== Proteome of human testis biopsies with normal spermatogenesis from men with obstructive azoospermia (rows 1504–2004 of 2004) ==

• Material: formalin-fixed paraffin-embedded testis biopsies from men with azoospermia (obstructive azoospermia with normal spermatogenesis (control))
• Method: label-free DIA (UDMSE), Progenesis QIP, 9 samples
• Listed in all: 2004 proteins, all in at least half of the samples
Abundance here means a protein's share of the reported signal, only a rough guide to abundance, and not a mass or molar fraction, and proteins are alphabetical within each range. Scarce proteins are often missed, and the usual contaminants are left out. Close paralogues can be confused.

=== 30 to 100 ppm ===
ACAT2 (Acetyl-CoA acetyltransferase, cytosolic); ACOT7 (Cytosolic acyl coenzyme A thioester hydrolase); ACSL3 (Fatty acid CoA ligase Acsl3); ADSS2 (Adenylosuccinate synthetase isozyme 2); AGO1 (Protein argonaute-1); AGTRAP (Type-1 angiotensin II receptor-associated protein); ANP32B (Acidic leucine-rich nuclear phosphoprotein 32 family member B); ANXA3 (Annexin A3); AP1M1 (AP-1 complex subunit mu-1).
APRT (Adenine phosphoribosyltransferase); ARF5 (ADP-ribosylation factor 5); ARPC3 (Actin-related protein 2/3 complex subunit 3); ATAD3B (ATPase family AAA domain-containing protein 3B); ATL3 (Atlastin-3); ATP5MF (ATP synthase F(0) complex subunit f, mitochondrial); BCAP31 (B-cell receptor-associated protein 31); BRD3OS (Uncharacterized protein BRD3OS); C5orf47 (Uncharacterized protein C5orf47).
CAMK2B (Calcium/calmodulin-dependent protein kinase type II subunit beta); CAV2 (Caveolin-2); CAVIN2 (Caveolae-associated protein 2); CD2AP (CD2-associated protein); CDK1 (Cyclin-dependent kinase 1); CDK17 (Cyclin-dependent kinase 17); CFAP58 (Cilia- and flagella-associated protein 58); CMBL (Carboxymethylenebutenolidase homolog); COX6B1 (Cytochrome c oxidase subunit 6B1).
CPSF7 (Cleavage and polyadenylation specificity factor subunit 7); CRAT (Carnitine O-acetyltransferase); CRISPLD1 (Cysteine-rich secretory protein LCCL domain-containing 1); DCAF4L1 (DDB1- and CUL4-associated factor 4-like protein 1); DDX19B (ATP-dependent RNA helicase DDX19B); DHX29 (ATP-dependent RNA helicase DHX29); DIXDC1 (Dixin); DNMT1 (DNA (cytosine-5)-methyltransferase 1); DPM1 (Dolichol-phosphate mannosyltransferase subunit 1).
EIF2S1 (Eukaryotic translation initiation factor 2 subunit 1); EIF6 (Eukaryotic translation initiation factor 6); ENO3 (Beta-enolase); ETFBKMT (Electron transfer flavoprotein beta subunit lysine methyltransferase); EURL (Protein EURL homolog); FATE1 (Fetal and adult testis-expressed transcript protein); GAR1 (H/ACA ribonucleoprotein complex subunit 1); GFUS (GDP-L-fucose synthase); GRPEL1 (GrpE protein homolog 1, mitochondrial).
H1-10 (Histone H1.10); HELB (DNA helicase B); HMGB1 (High mobility group protein B1); HSPA1L (Heat shock 70 kDa protein 1-like); IGHM (Immunoglobulin heavy constant mu); IGKV2-40/IGKV2D-40/IGKV2-28/… (Immunoglobulin kappa variable 2-40); INHA (Inhibin alpha chain); INSL3 (Insulin-like 3); KRT7 (Keratin, type II cytoskeletal 7).
LAMA4 (Laminin subunit alpha-4); LAMB4 (Laminin subunit beta-4); LBP (Lipopolysaccharide-binding protein); LPP (Lipoma-preferred partner); LRATD1 (Protein LRATD1); MAGED2 (Melanoma-associated antigen D2); MCAM (Cell surface glycoprotein MUC18); MFSD10 (Major facilitator superfamily domain-containing protein 10); MTERF2 (Transcription termination factor 2, mitochondrial).
MX1 (Interferon-induced GTP-binding protein Mx1); MYH4 (Myosin-4); MYH6 (Myosin-6); MYL6B (Myosin light chain 6B); NANS (N-acetylneuraminate-9-phosphate synthase); NDUFA6 (NADH dehydrogenase [ubiquinone] 1 alpha subcomplex subunit 6); NDUFS2 (NADH dehydrogenase [ubiquinone] iron-sulfur protein 2, mitochondrial); NLRP2 (NACHT, LRR and PYD domains-containing protein 2); NME1 (Nucleoside diphosphate kinase A).
NOMO2/NOMO3/NOMO1 (BOS complex subunit NOMO2); NUTF2 (Nuclear transport factor 2); OBI1 (ORC ubiquitin ligase 1); OSCP1 (Protein OSCP1); PCCA (Propionyl-CoA carboxylase alpha chain, mitochondrial); PDHA2 (Pyruvate dehydrogenase E1 component subunit alpha, testis-specific form, mitochondrial); PDLIM5 (PDZ and LIM domain protein 5); PIGT (GPI-anchor transamidase component PIGT); PLEKHO1 (Pleckstrin homology domain-containing family O member 1).
POFUT1 (GDP-fucose protein O-fucosyltransferase 1); POLR2E (DNA-directed RNA polymerases I, II, and III subunit RPABC1); PPOX (Protoporphyrinogen oxidase); PPP5C (Serine/threonine-protein phosphatase 5); PRSS50 (Probable threonine protease PRSS50); PSD4 (PH and SEC7 domain-containing protein 4); PSMB9 (Proteasome subunit beta type-9); PSMD1 (26S proteasome non-ATPase regulatory subunit 1); PTGDS (Prostaglandin-H2 D-isomerase).
RAB10/RAB3D/RAB3A/… (Ras-related protein Rab-10); RAB1A (Ras-related protein Rab-1A); RAB8B (Ras-related protein Rab-8B); RABGAP1 (Rab GTPase-activating protein 1); RAPGEF1 (Rap guanine nucleotide exchange factor 1); RAPGEFL1 (Rap guanine nucleotide exchange factor-like 1); RBM8A (RNA-binding protein 8A); RFLNA (Refilin-A); RHOQ (Rho-related GTP-binding protein RhoQ).
RIDA (2-iminobutanoate/2-iminopropanoate deaminase); RIOX1 (Ribosomal oxygenase 1); RNF130/RNF150 (E3 ubiquitin-protein ligase RNF130); ROBO1 (Roundabout homolog 1); RPS24 (Small ribosomal subunit protein eS24); RTN4 (Reticulon-4); SAMM50 (Sorting and assembly machinery component 50 homolog); SH2B1 (SH2B adapter protein 1); SLC25A31 (ADP/ATP translocase 4).
SLC27A1 (Long-chain fatty acid transport protein 1); SLC4A1 (Band 3 anion transport protein); SNRPE (Small nuclear ribonucleoprotein E); SNRPF (Small nuclear ribonucleoprotein F); SNX5 (Sorting nexin-5); SOD3 (Extracellular superoxide dismutase [Cu-Zn]); SPSB1 (SPRY domain-containing SOCS box protein 1); SSB (Lupus La protein); STK39 (STE20/SPS1-related proline-alanine-rich protein kinase).
STMN2 (Stathmin-2); STOM (Stomatin); STRAP (Serine-threonine kinase receptor-associated protein); STRN3 (Striatin-3); STXBP2 (Syntaxin-binding protein 2); SULT1A1 (Sulfotransferase 1A1); SYCP3 (Synaptonemal complex protein 3); TBCEL (Tubulin-specific chaperone cofactor E-like protein); TIAM1 (Rho guanine nucleotide exchange factor TIAM1).
TRA2A (Transformer-2 protein homolog alpha); TULP1 (Tubby-related protein 1); TWF2 (Twinfilin-2); UBA7 (Ubiquitin-like modifier-activating enzyme 7); USP47 (Ubiquitin carboxyl-terminal hydrolase 47); WDR38 (WD repeat-containing protein 38).

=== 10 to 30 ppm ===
ABCF1 (ATP-binding cassette sub-family F member 1); ACADS (Short-chain specific acyl-CoA dehydrogenase, mitochondrial); ACTL7B (Actin-like protein 7B); ADH1C (Alcohol dehydrogenase 1C); AGPAT3 (1-acyl-sn-glycerol-3-phosphate acyltransferase gamma); ANKRD62 (Ankyrin repeat domain-containing protein 62); AP2A2 (AP-2 complex subunit alpha-2); ARHGAP18 (Rho GTPase-activating protein 18); ARHGEF11 (Rho guanine nucleotide exchange factor 11); ARL6IP1 (ADP-ribosylation factor-like protein 6-interacting protein 1); ASAP1 (Arf-GAP with SH3 domain, ANK repeat and PH domain-containing protein 1).
ASAP2 (Arf-GAP with SH3 domain, ANK repeat and PH domain-containing protein 2); ASPSCR1 (Tether containing UBX domain for GLUT4); ATG3 (Ubiquitin-like-conjugating enzyme ATG3); ATP5F1D (ATP synthase F(1) complex subunit delta, mitochondrial); ATP5PB (ATP synthase peripheral stalk subunit b, mitochondrial); ATP6V1B1 (V-type proton ATPase subunit B, kidney isoform); ATP6V1B2 (V-type proton ATPase subunit B, brain isoform); BLVRB (Flavin reductase (NADPH)); C1QC (Complement C1q subcomponent subunit C); C8A (Complement component C8 alpha chain); CAPNS1 (Calpain small subunit 1).
CCDC166 (Coiled-coil domain-containing protein 166); CDC5L (Cell division cycle 5-like protein); CDK16 (Cyclin-dependent kinase 16); CES1 (Liver carboxylesterase 1); CHAF1A (Chromatin assembly factor 1 subunit A); CHID1 (Chitinase domain-containing protein 1); CILK1 (Serine/threonine-protein kinase ICK); CLPB (Mitochondrial disaggregase); CMPK1 (UMP-CMP kinase); COL14A1 (Collagen alpha-1(XIV) chain); COPS3 (COP9 signalosome complex subunit 3).
CPNE4 (Copine-4); CPNE8 (Copine-8); CPNE9 (Copine-9); CPSF1 (Cleavage and polyadenylation specificity factor subunit 1); CRIP2 (Cysteine-rich protein 2); CRYZL1 (Quinone oxidoreductase-like protein 1); CSTF3 (Cleavage stimulation factor subunit 3); CTPS1 (CTP synthase 1); CYB5R2 (NADH-cytochrome b5 reductase 2); DDX39A (ATP-dependent RNA helicase DDX39A); DDX43 (Probable ATP-dependent RNA helicase DDX43).
DEFA3/DEFA1 (Neutrophil defensin 3); DEFB123 (Beta-defensin 123); DENND2D (DENN domain-containing protein 2D); DIABLO (Diablo IAP-binding mitochondrial protein); DNAAF11 (Dynein axonemal assembly factor 11); DNAJB11 (DnaJ homolog subfamily B member 11); DNAJB4 (DnaJ homolog subfamily B member 4); DNAJC11 (DnaJ homolog subfamily C member 11); DNM3 (Dynamin-3); DPP3 (Dipeptidyl peptidase 3); DPYSL5 (Dihydropyrimidinase-related protein 5).
DRG2 (Developmentally-regulated GTP-binding protein 2); ECHDC1 (Ethylmalonyl-CoA decarboxylase); EEF1A2 (Elongation factor 1-alpha 2); EGFL7 (Epidermal growth factor-like protein 7); EIF3D (Eukaryotic translation initiation factor 3 subunit D); EIF4E (Eukaryotic translation initiation factor 4E); ELN (Elastin); ENTPD2 (Ectonucleoside triphosphate diphosphohydrolase 2); ERC1 (ELKS/Rab6-interacting/CAST family member 1); ERC2 (ERC protein 2); ERG28 (Ergosterol biosynthetic protein 28 homolog).
ERLIN1 (Erlin-1); ESRP2 (Epithelial splicing regulatory protein 2); FAM50B/FAM50A (Protein FAM50B); FBP1 (Fructose-1,6-bisphosphatase 1); FGFR3 (Fibroblast growth factor receptor 3); FIP1L1 (Pre-mRNA 3'-end-processing factor FIP1); FKBP2 (Peptidyl-prolyl cis-trans isomerase FKBP2); FTL (Ferritin light chain); FUCA1 (Tissue alpha-L-fucosidase); GBP2 (Guanylate-binding protein 2); GC (Vitamin D-binding protein).
GMPR (GMP reductase 1); GNA11 (Guanine nucleotide-binding protein subunit alpha-11); GNAI3 (Guanine nucleotide-binding protein G(i) subunit alpha-3); GNB4 (Guanine nucleotide-binding protein subunit beta-4); GPNMB (Transmembrane glycoprotein NMB); GSTA3 (Glutathione S-transferase A3); HAPSTR1 (HUWE1-associated protein modifying stress responses 1); HLA-A (HLA class I histocompatibility antigen, A alpha chain); HLA-B (HLA class I histocompatibility antigen, B alpha chain); HMGCLL1 (3-hydroxy-3-methylglutaryl-CoA lyase, cytoplasmic); HNRNPA1L2 (Heterogeneous nuclear ribonucleoprotein A1-like 2).
IGLC2/IGLC3/IGLL5/… (Immunoglobulin lambda constant 2); IPO7 (Importin-7); ISOC2 (Isochorismatase domain-containing protein 2); KAT8 (Histone acetyltransferase KAT8); KCTD21 (BTB/POZ domain-containing protein KCTD21); KPNA3 (Importin subunit alpha-4); LAMP2 (Lysosome-associated membrane glycoprotein 2); LHPP (Phospholysine phosphohistidine inorganic pyrophosphate phosphatase); LINC01600 (Uncharacterized protein encoded by LINC01600); LUC7L (Putative RNA-binding protein Luc7-like 1); LUC7L2 (Putative RNA-binding protein Luc7-like 2).
MAGEB1 (Melanoma-associated antigen B1); MAGEB2/MAGEB10 (Melanoma-associated antigen B2); MAP2 (Microtubule-associated protein 2); MAPK1 (Mitogen-activated protein kinase 1); MCCC2 (Methylcrotonoyl-CoA carboxylase beta chain, mitochondrial); MCM3 (DNA replication licensing factor MCM3); MED24 (Mediator of RNA polymerase II transcription subunit 24); MFF (Mitochondrial fission factor); MGARP (Protein MGARP); MIA2 (Melanoma inhibitory activity protein 2); MOB4 (MOB-like protein phocein).
MPST (3-mercaptopyruvate sulfurtransferase); MTBP (Mdm2-binding protein); MYO9B (Unconventional myosin-IXb); NAALAD2 (N-acetylated-alpha-linked acidic dipeptidase 2); NAB1 (NGFI-A-binding protein 1); NAGK (N-acetyl-D-glucosamine kinase); NAT2 (Arylamine N-acetyltransferase 2); NDRG1 (Protein NDRG1); NEPRO (Nucleolus and neural progenitor protein); NFS1 (Cysteine desulfurase); NIPAL4 (Magnesium transporter NIPA4).
NIPSNAP3A (Protein NipSnap homolog 3A); NRIP3 (Nuclear receptor-interacting protein 3); NT5DC1 (5'-nucleotidase domain-containing protein 1); NTMT1 (N-terminal Xaa-Pro-Lys N-methyltransferase 1); NUP133 (Nuclear pore complex protein Nup133); NUP62 (Nuclear pore glycoprotein p62); OLA1 (Obg-like ATPase 1); PABPC1L2A (Polyadenylate-binding protein 1-like 2); PALLD (Palladin); PANK2 (Pantothenate kinase 2, mitochondrial); PDCD5 (Programmed cell death protein 5).
PEPD (Xaa-Pro dipeptidase); PFAS (Phosphoribosylformylglycinamidine synthase); PLCB2 (1-phosphatidylinositol 4,5-bisphosphate phosphodiesterase beta-2); POLK (DNA polymerase kappa); POTEF (POTE ankyrin domain family member F); POTEKP (Putative beta-actin-like protein 3); PPA2 (Inorganic pyrophosphatase 2, mitochondrial); PPIE (Peptidyl-prolyl cis-trans isomerase E); PPME1 (Protein phosphatase methylesterase 1); PPP2R2D (Serine/threonine-protein phosphatase 2A 55 kDa regulatory subunit B delta isoform); PPP6C (Serine/threonine-protein phosphatase 6 catalytic subunit).
PRPS1L1 (Ribose-phosphate pyrophosphokinase 3); PSMD4 (26S proteasome non-ATPase regulatory subunit 4); PSMD8 (26S proteasome non-ATPase regulatory subunit 8); Q9BRP9 (Putative uncharacterized protein MGC13053); QNG1 (Queuosine 5'-phosphate N-glycosylase/hydrolase); RAB13 (Ras-related protein Rab-13); RAB3C (Ras-related protein Rab-3C); RAB3GAP2 (Rab3 GTPase-activating protein non-catalytic subunit); RAB5C (Ras-related protein Rab-5C); RAB6A (Ras-related protein Rab-6A); RALA/RALB (Ras-related protein Ral-A).
RBBP4 (Histone-binding protein RBBP4); RBBP7 (Histone-binding protein RBBP7); RBM17 (Splicing factor 45); RETREG2 (Reticulophagy regulator 2); RHBDF2 (Inactive rhomboid protein 2); RHOA (Transforming protein RhoA); RPS4Y1 (Small ribosomal subunit protein eS4, Y isoform 1); RXRG (Retinoic acid receptor RXR-gamma); S100A2 (Protein S100-A2); SAFB2 (Scaffold attachment factor B2); SEC11A (Signal peptidase complex catalytic subunit SEC11A).
SEM1 (Putative protein SEM1, isoform 2); SGSH (N-sulphoglucosamine sulphohydrolase); SGSM1 (Small G protein signaling modulator 1); SKIC8 (Superkiller complex protein 8); SLC25A1 (Tricarboxylate transport protein, mitochondrial); SLC44A2 (Choline transporter-like protein 2); SLC7A5 (Large neutral amino acids transporter small subunit 1); SLFNL1 (Schlafen-like protein 1); SNRPD2 (Small nuclear ribonucleoprotein Sm D2); SNU13 (NHP2-like protein 1); SPR (Sepiapterin reductase).
SRI (Sorcin); SRP9 (Signal recognition particle 9 kDa protein); STT3B (Dolichyl-diphosphooligosaccharide--protein glycosyltransferase subunit STT3B); SULT2A1 (Sulfotransferase 2A1); TBX2 (T-box transcription factor TBX2); TGIF2LY/TGIF2LX (Homeobox protein TGIF2LY); THOC6 (THO complex subunit 6); THY1 (Thy-1 membrane glycoprotein); TIMM50 (Mitochondrial import inner membrane translocase subunit TIM50); TMEM41A (Transmembrane protein 41A); TNPO2 (Transportin-2).
TRIM10 (Tripartite motif-containing protein 10); TRIM25 (E3 ubiquitin/ISG15 ligase TRIM25); TTR (Transthyretin); TUBA4A (Tubulin alpha-4A chain); TUBA4B (Tubulin-like protein alpha-4B); TUBG1 (Tubulin gamma-1 chain); UBXN6 (UBX domain-containing protein 6); UCHL3 (Ubiquitin carboxyl-terminal hydrolase isozyme L3); USP11 (Ubiquitin carboxyl-terminal hydrolase 11); VAMP1 (Vesicle-associated membrane protein 1); VPS50 (Syndetin).
WFS1 (Wolframin); YTHDC2 (3'-5' RNA helicase YTHDC2); ZC3H11B (Zinc finger CCCH domain-containing protein 11B); ZNF14 (Zinc finger protein 14); ZNF638 (Zinc finger protein 638); ZPBP (Zona pellucida-binding protein 1).

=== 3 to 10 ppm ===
ACSL4 (Long-chain-fatty-acid--CoA ligase 4); AGPAT1 (1-acyl-sn-glycerol-3-phosphate acyltransferase alpha); AHCYL2 (Adenosylhomocysteinase 3); AIMP1 (Aminoacyl tRNA synthase complex-interacting multifunctional protein 1); AK3 (GTP:AMP phosphotransferase AK3, mitochondrial); AKR1C2 (Aldo-keto reductase family 1 member C2); AKTIP (AKT-interacting protein); ALDH5A1 (Succinate-semialdehyde dehydrogenase, mitochondrial); AP2S1 (AP-2 complex subunit sigma); APOA1 (Apolipoprotein A-I); ATP4A (Potassium-transporting ATPase alpha chain 1); BCL2L12 (Bcl-2-like protein 12); BZW2 (eIF5-mimic protein 1); CAMK2A (Calcium/calmodulin-dependent protein kinase type II subunit alpha); CARD11 (Caspase recruitment domain-containing protein 11); CDK9 (Cyclin-dependent kinase 9); CENPVL1/CENPVL2 (Centromere protein V-like protein 1); CHCHD6 (MICOS complex subunit MIC25); CNN3 (Calponin-3); CNP (2',3'-cyclic-nucleotide 3'-phosphodiesterase); CPNE6 (Copine-6); CRKL (Crk-like protein); DCAF4 (DDB1- and CUL4-associated factor 4); DCDC1 (Doublecortin domain-containing protein 1); DEUP1 (Deuterosome assembly protein 1); DFFA (DNA fragmentation factor subunit alpha); DPP7 (Dipeptidyl peptidase 2); EDRF1 (Erythroid differentiation-related factor 1).
EHD1 (EH domain-containing protein 1); FAM9A (Protein FAM9A); FBXL19 (F-box/LRR-repeat protein 19); FER1L6 (Fer-1-like protein 6); FGR (Tyrosine-protein kinase Fgr); FYN (Tyrosine-protein kinase Fyn); GABRP (Gamma-aminobutyric acid receptor subunit pi); GATD3 (Glutamine amidotransferase-like class 1 domain-containing protein 3, mitochondrial); H1-4/H1-3/H1-1 (Histone H1.4); HDGFL3 (Hepatoma-derived growth factor-related protein 3); HIP1 (Huntingtin-interacting protein 1); HNRNPCL2/HNRNPCL1 (Heterogeneous nuclear ribonucleoprotein C-like 2); HSPB6 (Heat shock protein beta-6); IGHG3 (Immunoglobulin heavy constant gamma 3); IGLC6/IGLC7/IGLL1 (Immunoglobulin lambda constant 6); IVD (Isovaleryl-CoA dehydrogenase, mitochondrial); KIF9 (Kinesin-like protein KIF9); KPNA1 (Importin subunit alpha-5); LEMD2 (LEM domain-containing protein 2); LGALS7 (Galectin-7); LRRC75A (Leucine-rich repeat-containing protein 75A); LYAR (Cell growth-regulating nucleolar protein); MAGEB4 (Melanoma-associated antigen B4); MAK (Serine/threonine-protein kinase MAK); MAP3K15 (Mitogen-activated protein kinase kinase kinase 15); MCM4 (DNA replication licensing factor MCM4); MSH6 (DNA mismatch repair protein Msh6); MYH2 (Myosin-2).
MYH7 (Myosin-7); NCBP1 (Nuclear cap-binding protein subunit 1); NIPSNAP1 (Protein NipSnap homolog 1); NLK (Serine/threonine-protein kinase NLK); NSUN7 (Putative methyltransferase NSUN7); PABPC3 (Polyadenylate-binding protein 3); PDLIM2 (PDZ and LIM domain protein 2); PGAM2 (Phosphoglycerate mutase 2); PMP2 (Myelin P2 protein); PMS2 (Mismatch repair endonuclease PMS2); POSTN (Periostin); POTEI (POTE ankyrin domain family member I); PPP2R2B (Serine/threonine-protein phosphatase 2A 55 kDa regulatory subunit B beta isoform); PRPF19 (Pre-mRNA-processing factor 19); PSMD9 (26S proteasome non-ATPase regulatory subunit 9); PSME3IP1 (PSME3-interacting protein); RAP1B/RAP1BL (Ras-related protein Rap-1b); RASGEF1B (Ras-GEF domain-containing family member 1B); RCN3 (Reticulocalbin-3); RHOG (Rho-related GTP-binding protein RhoG); RPAP3 (RNA polymerase II-associated protein 3); RPS4Y2 (Small ribosomal subunit protein eS4, Y isoform 2); RUFY1 (RUN and FYVE domain-containing protein 1); SDR39U1 (Epimerase family protein SDR39U1); SKP1 (S-phase kinase-associated protein 1); SPANXC/SPANXD/SPANXB1/… (Sperm protein associated with the nucleus on the X chromosome C); SPHKAP (A-kinase anchor protein SPHKAP); SRPRB (Signal recognition particle receptor subunit beta).
SRSF6 (Serine/arginine-rich splicing factor 6); STN1 (CST complex subunit STN1); TBX3/TBX4 (T-box transcription factor TBX3); TRIM36 (E3 ubiquitin-protein ligase TRIM36); VAV2 (Guanine nucleotide exchange factor VAV2); ZC3H11A (Zinc finger CCCH domain-containing protein 11A); ZNF622 (Cytoplasmic 60S subunit biogenesis factor ZNF622).

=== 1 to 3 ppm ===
AKR1D1 (Aldo-keto reductase family 1 member D1); ALPK2 (Alpha-protein kinase 2); ANKRD30B (Ankyrin repeat domain-containing protein 30B); B4GALT4 (Beta-1,4-galactosyltransferase 4); CDH2 (Cadherin-2); COL4A3 (Collagen alpha-3(IV) chain); CTNNA1 (Catenin alpha-1); CYS1 (Cystin-1); ECI2 (Enoyl-CoA delta isomerase 2); EEA1 (Early endosome antigen 1); EEIG2 (EEIG family member 2); FBLL1 (RNA 2'-O-methyltransferase FBLL1); GMFB (Glia maturation factor beta).
GSS (Glutathione synthetase); H3C1 (Histone H3.1); HDHD5 (Haloacid dehalogenase-like hydrolase domain-containing 5); HEXA (Beta-hexosaminidase subunit alpha); HMOX2 (Heme oxygenase 2); HTRA2 (Serine protease HTRA2, mitochondrial); KHDRBS1 (KH domain-containing, RNA-binding, signal transduction-associated protein 1); LDHAL6B (L-lactate dehydrogenase A-like 6B); LUZP4 (Leucine zipper protein 4); LYG2 (Lysozyme g-like protein 2); MRGBP (MRG/MORF4L-binding protein); MTAP (S-methyl-5'-thioadenosine phosphorylase); MYH1 (Myosin-1).
NIM1K (Serine/threonine-protein kinase NIM1); NSDHL (Sterol-4-alpha-carboxylate 3-dehydrogenase, decarboxylating); OTOF (Otoferlin); PLGLA/PLGLB1 (Plasminogen-like protein A); PRDM13 (PR domain zinc finger protein 13); RCN1 (Reticulocalbin-1); RPL17 (Large ribosomal subunit protein uL22); RPL35 (Large ribosomal subunit protein uL29); RPS23 (Small ribosomal subunit protein uS12); SF3B2 (Splicing factor 3B subunit 2); SRSF11 (Serine/arginine-rich splicing factor 11); TBC1D5 (TBC1 domain family member 5); TCEAL3 (Transcription elongation factor A protein-like 3).
TMEM109 (Voltage-gated monoatomic cation channel TMEM109); TRPS1 (Zinc finger transcription factor Trps1); TSC22D4 (TSC22 domain family protein 4); VPS26A (Vacuolar protein sorting-associated protein 26A).

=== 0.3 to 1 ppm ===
ANXA2P2 (Putative annexin A2-like protein); BARGIN/SH3BP1 (Bargin); COPE (Coatomer subunit epsilon); CST3 (Cystatin-C); DNAJB6 (DnaJ homolog subfamily B member 6); EMILIN3 (EMILIN-3); ESPN (Espin); GALM (Galactose mutarotase); GNAI1 (Guanine nucleotide-binding protein G(i) subunit alpha-1); GRB7 (Growth factor receptor-bound protein 7); HLA-H (Putative HLA class I histocompatibility antigen, alpha chain H); KIF27 (Kinesin-like protein KIF27); MAGEA8 (Melanoma-associated antigen 8); MRPS18B (Small ribosomal subunit protein mS40); NLRP8 (NACHT, LRR and PYD domains-containing protein 8); NT5C (5'(3')-deoxyribonucleotidase, cytosolic type); OAT (Ornithine aminotransferase, mitochondrial); PABPN1L (Embryonic polyadenylate-binding protein 2); PSME1 (Proteasome activator complex subunit 1); PTTG3P/PTTG1 (Putative pituitary tumor-transforming gene 3 protein); RLIG1 (RNA ligase 1).
TOMM22 (Mitochondrial import receptor subunit TOM22 homolog); TUBA1C (Tubulin alpha-1C chain); VWA1 (von Willebrand factor A domain-containing protein 1); XRN2 (5'-3' exoribonuclease 2).

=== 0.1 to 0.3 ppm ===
CAV3 (Caveolin-3); CCDC88C (Protein Daple); HACD3 (Very-long-chain (3R)-3-hydroxyacyl-CoA dehydratase 3); RDH16 (Retinol dehydrogenase 16).

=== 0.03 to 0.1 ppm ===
PCYOX1L (Prenylcysteine oxidase 1-like); TADA2B (Transcriptional adapter 2-beta).